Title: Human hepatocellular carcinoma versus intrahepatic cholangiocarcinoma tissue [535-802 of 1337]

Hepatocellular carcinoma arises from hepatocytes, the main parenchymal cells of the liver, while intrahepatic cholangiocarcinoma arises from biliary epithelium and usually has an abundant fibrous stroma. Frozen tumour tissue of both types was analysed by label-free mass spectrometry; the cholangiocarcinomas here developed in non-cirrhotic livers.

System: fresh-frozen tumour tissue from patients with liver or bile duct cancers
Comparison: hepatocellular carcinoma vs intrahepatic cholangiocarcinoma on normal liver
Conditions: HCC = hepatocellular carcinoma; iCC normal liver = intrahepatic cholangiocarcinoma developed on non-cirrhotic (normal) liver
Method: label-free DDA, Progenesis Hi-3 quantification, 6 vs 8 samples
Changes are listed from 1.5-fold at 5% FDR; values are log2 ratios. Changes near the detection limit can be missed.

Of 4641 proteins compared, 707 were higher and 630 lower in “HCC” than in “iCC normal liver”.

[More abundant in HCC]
BPHL; +2.3
FIS1; +2.2
TLCD4; +2.2
ALDH4A1; +2.2
ABCB4; +2.2
HADH; +2.2
NDUFAF6; +2.2
MMUT; +2.2
PM20D2; +2.2
ABCB8; +2.2
PGRMC1; +2.2
SDC1; +2.2
SCYL1; +2.2
FBP1; +2.2
AK4; +2.2
ARHGEF10L; +2.2
SLC39A14; +2.2
ECHS1; +2.2
SLC22A1; +2.2
HSD17B7; +2.2
SDHA; +2.1
CALR; +2.1
GSTK1; +2.1
AGL; +2.1
PAPSS2; +2.1
PLPP6; +2.1
ACAA1; +2.1
CBR3; +2.1
ALAD; +2.1
STBD1; +2.1
F2; +2.1
PEX19; +2.1
AGPAT5; +2.1
CLYBL; +2.1
PON1; +2.1
SLC25A20; +2.1
SLC25A12; +2.1
BOK; +2.1
DHRS1; +2.1
PDIA4; +2.1
FADS2; +2.1
EBP; +2.1
COX6A1; +2.0
GLUD1; +2.0
ACAT1; +2.0
SAR1B; +2.0
XPNPEP2; +2.0
VPS26B; +2.0
AMACR; +2.0
RDH10; +2.0
COQ6; +2.0
UGT1A6; +2.0
HYOU1; +2.0
ETFA; +2.0
ABHD5; +2.0
HDHD3; +2.0
DDT; +2.0
ETFDH; +2.0
PRPSAP1; +2.0
HMGCL; +2.0
TMEM135; +2.0
FECH; +2.0
ALDH2; +2.0
AUH; +2.0
FLNC; +1.9
ABHD14B; +1.9
AMY2A; +1.9
ESRP1; +1.9
ACAA2; +1.9
ALDH3A2; +1.9
BCKDK; +1.9
HAAO; +1.9
B3GNT6; +1.9
COX5A; +1.9
CSE1L; +1.9
OMA1; +1.9
PHKA2; +1.9
SLC66A2; +1.9
NT5E; +1.9
PEX1; +1.9
ECI2; +1.8
TST; +1.8
ASS1; +1.8
MPC1; +1.8
BAG2; +1.8
PNPO; +1.8
SARDH; +1.8
P4HB; +1.8
PRKAB2; +1.8
MTARC2; +1.8
GOT2; +1.8
PSMD1; +1.8
DPP4; +1.8
DMAC2L; +1.8
HSD17B8; +1.8
ZC3H15; +1.8
ALDH6A1; +1.8
ATP5F1B; +1.8
SHMT1; +1.8
SDHC; +1.8
PEG10; +1.8
BCKDHA; +1.8
GLMP; +1.8
PEX16; +1.8
UBA7; +1.8
PRPS1; +1.8
IDH1; +1.8
SLC37A4; +1.7
DOLPP1; +1.7
ISOC1; +1.7
PDZK1; +1.7
AKAP1; +1.7
TXNRD1; +1.7
AGT; +1.7
ACOT13; +1.7
ABHD6; +1.7
HIBADH; +1.7
FN3K; +1.7
LSS; +1.7
ECH1; +1.7
FAM8A1; +1.7
GALM; +1.7
STARD10; +1.7
RRBP1; +1.7
RPL38; +1.7
GLYAT; +1.7
PLXNB1; +1.7
SERPINC1; +1.7
ACADSB; +1.7
RETSAT; +1.7
FAM20A; +1.7
RMND1; +1.7
SGTA; +1.6
PLGRKT; +1.6

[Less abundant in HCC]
IRF2BP2; -2.0
MFSD10; -2.0
NOP56; -1.9
NOP9; -1.9
COTL1; -1.9
ALDOC; -1.9
CSNK1A1; -1.9
STING1; -1.9
NRM; -1.9
CTSC; -1.9
TPM2; -1.9
NIBAN1; -1.9
THSD4; -1.9
NAALADL2; -1.9
SLC25A19; -1.9
ITGA5; -1.9
IGHG3; -1.9
F13A1; -1.9
PIK3C2A; -1.9
FAM3D; -1.9
ECM2; -1.9
GIT1; -1.9
MGAT5; -1.9
NCOA5; -1.9
PPP5C; -1.9
MICAL3; -1.9
NIP7; -1.8
DPYSL2; -1.8
LMCD1; -1.8
ADD3; -1.8
SH3BGRL3; -1.8
PDP1; -1.8
ARHGDIB; -1.8
PALLD; -1.8
ANXA3; -1.8
ANXA1; -1.8
TP53I11; -1.8
NUP107; -1.8
NUP35; -1.8
ADSS2; -1.8
FLRT3; -1.8
SYNGR2; -1.8
KRT8; -1.8
RAC2; -1.8
ATP6AP2; -1.8
P3H4; -1.8
HDGFL3; -1.8
PDLIM3; -1.8
TGFB1; -1.8
LPP; -1.8
DSP; -1.8
CTPS2; -1.8
PARP4; -1.8
OGN; -1.7
IGFBP3; -1.7
TLR3; -1.7
STK24; -1.7
CORO1A; -1.7
FBLN1; -1.7
ANGPTL2; -1.7
NCK1; -1.7
ACTG1; -1.7
FMOD; -1.7
PYCR2; -1.7
SNW1; -1.7
BRD4; -1.7
GAL3ST1; -1.7
CEACAM6; -1.7
ZC3H7B; -1.7
ALDH3B1; -1.7
GLS; -1.7
RAB27A; -1.7
SNTB2; -1.7
ATL1; -1.7
MTA2; -1.7
BYSL; -1.7
OLFML3; -1.7
DBN1; -1.7
RCN3; -1.7
COL15A1; -1.7
RANBP2; -1.7
VIL1; -1.7
ITGB2; -1.7
FBN1; -1.7
CD47; -1.7
VKORC1; -1.7
VCL; -1.6
CTBS; -1.6
ABCC4; -1.6
GGT5; -1.6
ADAM10; -1.6
PODXL; -1.6
ITGA3; -1.6
P4HA1; -1.6
THBS2; -1.6
ITGA11; -1.6
CBX3; -1.6
ACTA2; -1.6
BANF1; -1.6
CLEC3B; -1.6
FTSJ3; -1.6
OSTF1; -1.6
MOB4; -1.6
CNIH4; -1.6
KIF2A; -1.6
ANXA9; -1.6
HSPG2; -1.6
NIPSNAP2; -1.6
ITPRID2; -1.6
STAG1; -1.6
CTBP2; -1.6
SH3BGRL; -1.6
PACSIN2; -1.6
MBOAT7; -1.6
CLMN; -1.6
DPYSL3; -1.6
MPRIP; -1.6
GALNT12; -1.6
OSBPL5; -1.6
PIGS; -1.6
SMDT1; -1.6
AHCYL1; -1.5
VPS50; -1.5
SUSD2; -1.5
AGTRAP; -1.5
FMNL1; -1.5
ATP11A; -1.5
ANXA5; -1.5
PDZD8; -1.5
EPS8L3; -1.5
BPNT2; -1.5
ITGAV; -1.5
ICAM3; -1.5
METTL9; -1.5